sdaAB L-serine deaminase in Staphylococcus aureus [A0A0H2XGD2]

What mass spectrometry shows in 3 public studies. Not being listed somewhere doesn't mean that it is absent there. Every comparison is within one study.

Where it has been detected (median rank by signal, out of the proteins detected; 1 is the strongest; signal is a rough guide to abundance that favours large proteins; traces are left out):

  cultured cells [no. 990 of 1500 (1 study)]

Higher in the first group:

  6 h vs 3 h of growth [cells of Staphylococcus aureus USA300 LAC grown in TSB]: 2.2-fold (n=4)

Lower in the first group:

  500 µM 2,2-dipyridyl (6 h) vs untreated [Staphylococcus aureus USA300 LAC wild-type cells grown in TSB]: quantified only in untreated (n=3)
  6 µM L15 (5 h) vs DMSO [Staphylococcus aureus USA300 Lac (JE2) cells]: 2.1-fold (n=4)